Saccharomyces cerevisiae YLR352W (F-box protein YLR352W) [Q06479]

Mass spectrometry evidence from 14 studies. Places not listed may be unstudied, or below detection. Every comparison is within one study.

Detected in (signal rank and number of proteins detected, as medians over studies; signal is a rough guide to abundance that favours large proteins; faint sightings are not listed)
  cultured cells: rank 2600 of 4000 (7 studies, 760 to 3100)

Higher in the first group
  tunicamycin (4 h) vs untreated [wild-type Saccharomyces cerevisiae cells grown in SCD medium]: 9.8× (n=4)
  tunicamycin (4 h) vs untreated, in rpn4 deletion cells [wild-type Saccharomyces cerevisiae cells grown in SCD medium]: 6.3× (n=4)
  2 ug/ml tunicamycin (3 h) vs untreated [whole-cell homogenate of Saccharomyces cerevisiae (strain SSY122) cells grown in SCD medium]: quantified only in tunicamycin (n=3)

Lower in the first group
  2 h recovery vs YPE growth, wild type [Saccharomyces cerevisiae cells]: 1.6× (n=3)

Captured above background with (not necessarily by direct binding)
  GFP-Sgt1 pull-down vs GFP alone, at 30 °C [anti-GFP pull-downs from Saccharomyces cerevisiae cells expressing GFP or GFP-Sgt1]: 3× (n=4)

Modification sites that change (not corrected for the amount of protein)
  S627 phosphorylation (Q06479): 8 days of starvation vs exponential growth, both untreated [Saccharomyces cerevisiae cells grown in SD medium]: quantified only in day 8 untreated (n=3)
  S665 phosphorylation (Q06479): 8 days of starvation vs exponential growth, both untreated [Saccharomyces cerevisiae cells grown in SD medium]: quantified only in day 8 untreated (n=3)
  S713 phosphorylation (Q06479): nitrogen starvation vs exponential growth, wild type [Saccharomyces cerevisiae wild-type cells grown in synthetic dextrose complete medium]: 3.2× lower (n=6)
  S713 phosphorylation (Q06479): starvation vs exponential growth [Saccharomyces cerevisiae BY4741 cells]: 28× higher (n=2)